Sus scrofa Anion exchange protein (SLC4A4)

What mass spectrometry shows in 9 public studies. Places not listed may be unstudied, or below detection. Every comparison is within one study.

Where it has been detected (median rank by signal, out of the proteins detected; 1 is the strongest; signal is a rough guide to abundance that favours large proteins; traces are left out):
• kidney — rank 140 of 3300 (1 study)
• glomerulus — rank 90 of 1400 (1 study)
• caudate nucleus — rank 630 of 5100 (1 study)
• pancreatic ductal organoids — rank 830 of 8300 (1 study)
• cerebral cortex — rank 680 of 4600 (1 study)
• duodenum — rank 960 of 3500 (1 study)
• proximal colon — rank 990 of 3500 (1 study)
• pancreas — rank 1400 of 6500 (2 studies, 840 to 2000)
• cecum — rank 1200 of 3500 (1 study)
• stomach pylorus — rank 1400 of 3000 (1 study)
• stomach fundus — rank 1200 of 2400 (1 study)
• distal colon — rank 1700 of 3200 (1 study)
• ileum — rank 2000 of 3300 (1 study)
• jejunum — rank 2200 of 3500 (1 study)
• anterior pituitary cells — rank 4000 of 6400 (1 study)

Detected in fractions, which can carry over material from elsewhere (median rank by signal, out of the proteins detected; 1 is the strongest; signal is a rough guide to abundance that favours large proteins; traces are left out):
• gastric parietal cells, stimulation-associated vesicles — rank 360 of 2400 (1 study)
• gastric parietal cells, tubulovesicles — rank 660 of 2400 (1 study)